# Proteins of adult male Brugia malayi worms [1-234 of 704]

Adult male Brugia malayi, a filarial nematode that causes human lymphatic filariasis, were lysed whole and digested with trypsin without glycopeptide enrichment. The worms carry the endosymbiont Wolbachia, whose proteome was searched alongside that of the worm.

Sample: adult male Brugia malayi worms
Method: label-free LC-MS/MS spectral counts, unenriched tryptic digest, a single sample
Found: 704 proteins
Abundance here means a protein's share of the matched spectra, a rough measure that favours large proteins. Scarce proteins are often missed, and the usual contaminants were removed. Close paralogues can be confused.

| rank | gene name | protein | amount (%) |
| --- | --- | --- | --- |
| 1 | Bma-myo-3 | BMA-MYO-3 | 4.8 |
| 2 | bma-unc-54.2 | BMA-UNC-54 | 3.9 |
| 3 | Bm3307 | Myosin heavy chain B (MHC B), putative | 3.3 |
| 4 | Bm8494 | UNC-52/Perlecan, putative | 2.8 |
| 5 | Bma-ketn-1 | Prion-like-, putative | 2 |
| 6 | Bma-unc-15 | Paramyosin | 2 |
| 7 | Bma-lfi-1.1 | Major antigen, putative | 1.9 |
| 8 | Bm9237 | Actin 1, putative | 1.9 |
| 9 | bma-unc-22 | non-specific serine/threonine protein kinase | 1.8 |
| 10 | Bma-lfi-1.2 | Major antigen | 1.7 |
| 11 | Bma-unc-87 | BMA-UNC-87, isoform b | 1.6 |
| 12 | Bm2092 | Immunoglobulin I-set domain containing protein | 1.5 |
| 13 | Bma-ifb-1 | BMA-IFB-1, isoform c | 1.1 |
| 14 | bma-tnt-2.1 | Bm4284, isoform b | 1.1 |
| 15 | bma-hsp-1 | BMA-HSP-1 | 1 |
| 16 | Bma-lev-11 | BMA-LEV-11, isoform e | 0.97 |
| 17 | Bm5772 | Major sperm protein | 0.95 |
| 18 | Bm12386 | Uncharacterized protein | 0.92 |
| 19 | Bm3908 | Bm3908 | 0.89 |
| 20 | Bma-enol-1.2 | Enolase | 0.77 |
| 21 | bma-pgk-1 | Phosphoglycerate kinase | 0.76 |
| 22 | Bma-pyk-1 | Pyruvate kinase | 0.73 |
| 23 | Bm5950 | Bm5950, isoform a | 0.72 |
| 24 | Bm4801 | Fibronectin type III domain containing protein | 0.71 |
| 25 | bma-dim-1 | BMA-DIM-1 | 0.69 |
| 26 | bma-aldo-1 | Fructose-bisphosphate aldolase | 0.65 |
| 27 | bma-pygl-1 | Alpha-1,4 glucan phosphorylase | 0.63 |
| 28 | bma-sca-1 | Calcium-transporting ATPase | 0.61 |
| 29 | Bm4259 | 14-3-3-like protein 2, putative | 0.6 |
| 30 | Bm1_01235 | Tropomyosin, putative | 0.57 |
| 31 | bma-hsp-90 | Heat shock protein 90 | 0.57 |
| 32 | Bm6990 | Bm6990 | 0.56 |
| 33 | Bm2014 | Fatty acid synthase | 0.54 |
| 34 | Bm5699 | Glyceraldehyde-3-phosphate dehydrogenase | 0.53 |
| 35 | Bm6544 | Bm6544 | 0.53 |
| 36 | Bm5195 | Elongation factor 1-alpha | 0.52 |
| 37 | Bm14109 | Vitellogenin domain-containing protein | 0.51 |
| 38 | Bma-npa-1 | Polyprotein allergen nematode domain-containing protein | 0.47 |
| 39 | ipgm-1 | 2,3-bisphosphoglycerate-independent phosphoglycerate mutase | 0.47 |
| 40 | Bma-clik-1 | Uncharacterized protein | 0.47 |
| 41 | Bma-atn-1 | Alpha-actinin, sarcomeric | 0.45 |
| 42 | Bma-spc-1 | BMA-SPC-1 | 0.44 |
| 43 | bma-hsp-60 | Heat shock protein 60 | 0.43 |
| 44 | Bm7639 | Calponin-homology (CH) domain-containing protein | 0.41 |
| 45 | Bm13661 | Endoplasmic reticulum chaperone BIP | 0.38 |
| 46 | Bm2854 | Bm2854 | 0.38 |
| 47 | Bm2748 | Tubulin alpha chain | 0.36 |
| 48 | bma-atp-2 | ATP synthase subunit beta | 0.36 |
| 49 | Bm13837 | ATP synthase subunit alpha | 0.35 |
| 50 | bma-crt-1 | Calreticulin | 0.35 |
| 51 | A0A1I9G323 | Bm5067, isoform b | 0.35 |
| 52 | Bma-pqn-22 | BMA-PQN-22 | 0.35 |
| 53 | Bma-lec-2 | Galectin | 0.34 |
| 54 | Bma-mlc-3 | BMA-MLC-3 | 0.34 |
| 55 | Bm5053 | Bm5053 | 0.33 |
| 56 | Bma-hsp-25 | BMA-HSP-25, isoform c | 0.33 |
| 57 | Bm6202 | Reticulon-like protein | 0.33 |
| 58 | bma-ben-1 | Tubulin beta chain | 0.33 |
| 59 | pdi | Protein disulfide-isomerase | 0.31 |
| 60 | Bma-let-2 | BMA-LET-2 | 0.31 |
| 61 | bma-tln-1 | BMA-TLN-1, isoform a | 0.3 |
| 62 | Bma-prdx-2 | thioredoxin-dependent peroxiredoxin | 0.3 |
| 63 | Bm13752 | glutamine synthetase | 0.3 |
| 64 | Bm1_13015 | Bm9021 | 0.29 |
| 65 | bma-tkt-1 | Transketolase | 0.29 |
| 66 | Bma-ldh-1 | L-lactate dehydrogenase | 0.29 |
| 67 | Bm7870 | Thrombospondin type 1 domain containing protein | 0.29 |
| 68 | Bm1_40180 | Bm2632, isoform a | 0.29 |
| 69 | Bm7866 | Oxidored_FMN domain-containing protein | 0.28 |
| 70 | Bm3610 | Bm3610 | 0.28 |
| 71 | Bma-pck-1 | Phosphoenolpyruvate carboxykinase | 0.28 |
| 72 | bma-hsp-110 | BMA-HSP-110 | 0.28 |
| 73 | bma-eat-6 | Sodium/potassium-transporting ATPase subunit alpha | 0.27 |
| 74 | Bm1936 | Succinate dehydrogenase [ubiquinone] flavoprotein subunit, mitochondrial | 0.27 |
| 75 | Bm1_35060 | Bm7540 | 0.27 |
| 76 | Bm10819 | Bm10819 | 0.27 |
| 77 | bma-mdh-2 | Malate dehydrogenase | 0.26 |
| 78 | Bma-fkb-6 | peptidylprolyl isomerase | 0.26 |
| 79 | Bma-unc-44 | BMA-UNC-44, isoform h | 0.26 |
| 80 | bma-eef-2 | BMA-EEF-2 | 0.24 |
| 81 | Bma-dpy-6 | BMA-DPY-6 | 0.24 |
| 82 | Bm9363 | TAR DNA-binding protein 43 N-terminal domain-containing protein | 0.24 |
| 83 | Bm13879 | 10 kDa heat shock protein, mitochondrial | 0.24 |
| 84 | Bm13695 | Actin-interacting protein 1 | 0.24 |
| 85 | Bma-dig-1 | Uncharacterized protein | 0.24 |
| 86 | Bma-tep-1 | TEP1-F | 0.23 |
| 87 | bma-tpi-1 | Triosephosphate isomerase | 0.23 |
| 88 | Bm1994 | vesicle-fusing ATPase | 0.23 |
| 89 | bma-lec-1 | Galectin | 0.23 |
| 90 | Bm6219 | Bm6219, isoform e | 0.22 |
| 91 | Bm14014 | Adenylate kinase isoenzyme 1 | 0.22 |
| 92 | Bm5393 | Major sperm protein | 0.21 |
| 93 | bma-sip-1.3 | Bm3210 | 0.21 |
| 94 | Bm8157 | Bm8157, isoform d | 0.2 |
| 95 | Bm5273 | Bm5273 | 0.2 |
| 96 | Bm7385 | Major allergen | 0.2 |
| 97 | Bm8444 | Cuticular collagen Bmcol-2 | 0.2 |
| 98 | Bma-pdi-3 | Protein disulfide-isomerase | 0.2 |
| 99 | Bm1_41005 | Bm3952, isoform b | 0.19 |
| 100 | bma-tald-1 | Transaldolase | 0.19 |
| 101 | Bm4628 | Ubiquitin-ribosomal protein eS31 fusion protein | 0.19 |
| 102 | Bma-deb-1 | Vinculin | 0.19 |
| 103 | Bm7915 | Enteropeptidase, putative | 0.19 |
| 104 | A0A1I9G2K0 | Spectrin beta chain | 0.18 |
| 105 | Bm1_28435 | Macrophage migration inhibitory factor homolog | 0.18 |
| 106 | Bm630 | Uncharacterized protein | 0.18 |
| 107 | Bm1972 | EGF-like domain containing protein | 0.18 |
| 108 | Bm10580 | Uncharacterized protein | 0.18 |
| 109 | bma-enpl-1 | BMA-ENPL-1, isoform b | 0.18 |
| 110 | bma-cct-3 | T-complex protein 1 subunit gamma | 0.17 |
| 111 | Bm3350 | Inositol-1-monophosphatase | 0.17 |
| 112 | Bm1_55850 | Peptidyl-prolyl cis-trans isomerase | 0.17 |
| 113 | Bma-hsp-17 | SHSP domain-containing protein | 0.16 |
| 114 | bma-mdh-1 | Malate dehydrogenase | 0.16 |
| 115 | bma-cct-6 | BMA-CCT-6, isoform a | 0.16 |
| 116 | bma-sti-1 | Stress-induced-phosphoprotein 1 | 0.16 |
| 117 | Bm3485 | Bm3485 | 0.16 |
| 118 | Bm13740 | peptidylprolyl isomerase | 0.16 |
| 119 | bma-gpi-1 | Glucose-6-phosphate isomerase | 0.16 |
| 120 | Bma-frm-1 | Moesin/ezrin/radixin homolog 1 | 0.16 |
| 121 | Bma-calu-1 | Reticulocalbin-3 | 0.16 |
| 122 | Bm5878 | Bm5878 | 0.16 |
| 123 | bma-unc-60 | Bm14711 | 0.15 |
| 124 | Bm8092 | Collagenase NC10 and Endostatin family protein | 0.15 |
| 125 | Bm8524 | Actin 2, putative | 0.15 |
| 126 | Bm8240 | Bm8240 | 0.15 |
| 127 | bma-pat-3 | Integrin beta | 0.15 |
| 128 | bma-cha-1 | Choline O-acetyltransferase | 0.15 |
| 129 | Bm11366 | Nuclear anchorage defective protein ANC-1, putative | 0.15 |
| 130 | Bma-lgc-34 | BMA-LGC-34, isoform a | 0.15 |
| 131 | Bm6046 | ADP/ATP translocase | 0.15 |
| 132 | bma-rab-1 | BMA-RAB-1 | 0.15 |
| 133 | Bm13727 | Superoxide dismutase | 0.15 |
| 134 | Bma-zyx-1 | BMA-ZYX-1 | 0.14 |
| 135 | Bm7673 | Bm7673 | 0.14 |
| 136 | bma-gdi-1 | Rab GDP dissociation inhibitor | 0.14 |
| 137 | Bma-sax-7 | BMA-SAX-7, isoform i | 0.14 |
| 138 | Bm14036 | Eukaryotic translation initiation factor 5A | 0.14 |
| 139 | Bm8701 | Bm8701 | 0.14 |
| 140 | bma-ttr-45 | Bm4711 | 0.14 |
| 141 | Bm8362 | Bm4654, isoform b | 0.14 |
| 142 | bma-adsl-1 | Adenylosuccinate lyase | 0.13 |
| 143 | Bm2196 | Bm2195, isoform a | 0.13 |
| 144 | Bm3368 | Bm3368, isoform a | 0.13 |
| 145 | Bm4618 | Uncharacterized protein | 0.13 |
| 146 | Bm2821 | Bm2821 | 0.13 |
| 147 | Bma-mca-3 | Calcium-transporting ATPase | 0.13 |
| 148 | Bma-agl-1 | Glycogen debranching enzyme | 0.13 |
| 149 | Bma-srap-1 | BMA-SRAP-1 | 0.13 |
| 150 | Bm1_02975 | Bm85, isoform b | 0.13 |
| 151 | Bma-tag-18 | BMA-TAG-18 | 0.13 |
| 152 | A0A8L7TKC5 | Pyruvate dehydrogenase E1 component subunit beta | 0.12 |
| 153 | bma-gdh-1.1 | glutamate dehydrogenase | 0.12 |
| 154 | Bm14250 | Annexin | 0.12 |
| 155 | Bma-vha-12 | Vacuolar proton pump subunit B | 0.12 |
| 156 | bma-pat-2.1 | BMA-PAT-2 | 0.12 |
| 157 | Bm1_55755 | Major sperm protein | 0.12 |
| 158 | trx-1 | Bm2510 | 0.12 |
| 159 | Bm5654 | Bm5654, isoform c | 0.12 |
| 160 | Bma-mig-6 | Papilin | 0.12 |
| 161 | bma-scl-11.3 | Bm4233, isoform a | 0.12 |
| 162 | Bm7560 | Bm7560 | 0.12 |
| 163 | Prof | Profilin | 0.12 |
| 164 | Bma-alh-11 | Aldedh domain-containing protein | 0.12 |
| 165 | Bma-erm-1 | Moesin/ezrin/radixin homolog 1 | 0.11 |
| 166 | Bma-fum-1 | fumarate hydratase | 0.11 |
| 167 | Bm4166 | arginine kinase | 0.11 |
| 168 | Bma-prdx-6 | 1-Cys peroxiredoxin | 0.11 |
| 169 | Bm3618 | Papain family cysteine protease containing protein | 0.11 |
| 170 | bma-cnx-1 | BMA-CNX-1, isoform a | 0.11 |
| 171 | bma-cyc-1 | BMA-CYC-1 | 0.1 |
| 172 | Bm2657 | Bm2657 | 0.1 |
| 173 | bma-pfk-1.1.1 | ATP-dependent 6-phosphofructokinase | 0.1 |
| 174 | Bm13746 | phosphoglucomutase (alpha-D-glucose-1,6-bisphosphate-dependent) | 0.1 |
| 175 | Bm16888 | Bm16888 | 0.1 |
| 176 | Bm9941 | Bm9941 | 0.1 |
| 177 | bma-cct-8 | T-complex protein 1 subunit theta | 0.1 |
| 178 | Bma-pdha-1.2 | Pyruvate dehydrogenase E1 component subunit alpha | 0.1 |
| 179 | Bm7438 | Bm7438 | 0.1 |
| 180 | Bm5274 | Bm5274 | 0.096 |
| 181 | bma-ttr-17.4 | Bm9346 | 0.096 |
| 182 | Bm1_31490 | Bm2042 | 0.096 |
| 183 | bma-dpy-30 | Protein dpy-30 homolog | 0.096 |
| 184 | Bma-emb-9 | Collagen alpha, putative | 0.096 |
| 185 | Bma-pdxk-1 | Pyridoxal kinase | 0.096 |
| 186 | NDK | Nucleoside diphosphate kinase | 0.096 |
| 187 | Bm7458 | Major sperm protein | 0.096 |
| 188 | bma-prdx-3.1 | thioredoxin-dependent peroxiredoxin | 0.096 |
| 189 | Bm13846 | Ubiquitin carboxyl-terminal hydrolase | 0.096 |
| 190 | bma-cct-2 | T-complex protein 1 subunit beta | 0.096 |
| 191 | bma-pdi-6 | Protein disulfide-isomerase A6 homolog | 0.096 |
| 192 | Bma-lmn-1 | BMA-LMN-1, isoform c | 0.096 |
| 193 | Bm7564 | Bm7564 | 0.09 |
| 194 | Bm1_50695 | Adenylosuccinate synthetase | 0.09 |
| 195 | Bm5528 | 1,4-alpha-glucan branching enzyme | 0.09 |
| 196 | bma-pyp-1 | inorganic diphosphatase | 0.09 |
| 197 | Bm2291 | Bm2291 | 0.09 |
| 198 | bma-ppm-1.a | BMA-PPM-1 | 0.09 |
| 199 | Bm18146 | BPTI/Kunitz inhibitor domain-containing protein | 0.09 |
| 200 | bma-pnp-1 | Purine nucleoside phosphorylase | 0.09 |
| 201 | Bma-atp-4 | ATP synthase-coupling factor 6, mitochondrial | 0.09 |
| 202 | Bm4435 | Bm4435 | 0.09 |
| 203 | bma-chc-1 | Clathrin heavy chain | 0.09 |
| 204 | bma-dlat-1 | dihydrolipoyllysine-residue acetyltransferase | 0.09 |
| 205 | Bm5459 | ADP/ATP translocase | 0.09 |
| 206 | Bm9618 | Bm9618 | 0.085 |
| 207 | Bm8272 | Major sperm protein | 0.085 |
| 208 | Bm10549 | Bm10549 | 0.085 |
| 209 | Bm8557 | ATP-dependent 6-phosphofructokinase | 0.085 |
| 210 | bma-ttr-51 | BMA-TTR-51 | 0.085 |
| 211 | bma-rps-0 | Small ribosomal subunit protein uS2 | 0.085 |
| 212 | bma-dbt-1 | Dihydrolipoamide acetyltransferase component of pyruvate dehydrogenase complex | 0.085 |
| 213 | bma-vha-13 | H(+)-transporting two-sector ATPase | 0.085 |
| 214 | bma-lap-1 | Aminopeptidase ZK353.6 in chromosome III, putative | 0.085 |
| 215 | bma-ucr-1 | BMA-UCR-1 | 0.085 |
| 216 | Bma-unc-108 | BMA-UNC-108 | 0.085 |
| 217 | Bm6563 | Bm6563 | 0.085 |
| 218 | Bma-cct-4 | T-complex protein 1 subunit delta | 0.08 |
| 219 | Bm9712 | Oxidoreductase, short chain dehydrogenase/reductase family protein | 0.08 |
| 220 | A0A1I9G0N7 | hexokinase | 0.08 |
| 221 | Bma-cmd-1 | Bm5901 | 0.08 |
| 222 | bma-spp-10 | BMA-SPP-10 | 0.08 |
| 223 | bma-ttr-5.1 | Bm2684 | 0.08 |
| 224 | bma-inf-1 | Eukaryotic initiation factor 4A | 0.08 |
| 225 | Bm4962 | Bm4962 | 0.08 |
| 226 | bma-wah-1 | BMA-WAH-1 | 0.08 |
| 227 | Bm4305 | Bm4305 | 0.08 |
| 228 | Bma-hsp-6 | Bm13662, isoform b | 0.08 |
| 229 | Bma-alp-1 | BMA-ALP-1 | 0.08 |
| 230 | bma-exc-4 | Bm10378 | 0.08 |
| 231 | Bm13762 | Phosphate carrier protein, mitochondrial | 0.08 |
| 232 | Bm10521 | Uncharacterized protein | 0.08 |
| 233 | bma-csq-1 | Calsequestrin | 0.08 |
| 234 | bma-phb-2 | Prohibitin | 0.074 |

Muscle proteins dominate the top, with myosin heavy chains, paramyosin, actin, twitchin and troponin. Major sperm protein, the nematode sperm motility protein, ranks among the most abundant, as expected in male worms. Values are each protein's share of all spectra in the sample, not absolute amounts. They come from one pooled sample of many worms, analysed in three technical repeats that were combined.